# Coagulation factor XIII B chain (F13B) in Canis lupus [F1Q041]

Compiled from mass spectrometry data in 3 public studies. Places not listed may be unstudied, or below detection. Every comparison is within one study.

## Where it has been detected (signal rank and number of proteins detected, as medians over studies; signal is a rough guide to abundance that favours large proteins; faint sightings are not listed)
  blood plasma  no. 110 of 220 (1 study)
  cerebrospinal fluid  no. 500 of 1000 (1 study)

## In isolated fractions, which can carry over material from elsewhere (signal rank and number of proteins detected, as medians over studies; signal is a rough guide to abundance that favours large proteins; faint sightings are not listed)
  blood serum, depleted of abundant proteins  no. 92 of 370 (1 study)

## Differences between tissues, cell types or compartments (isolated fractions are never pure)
  SEC fraction 3 (EV-enriched) vs intact CSF [pooled cerebrospinal fluid from dogs]: 12x lower (n=3)
  SEC fraction 3 vs SEC fraction 5 [pooled cerebrospinal fluid from dogs]: 17x lower (n=3)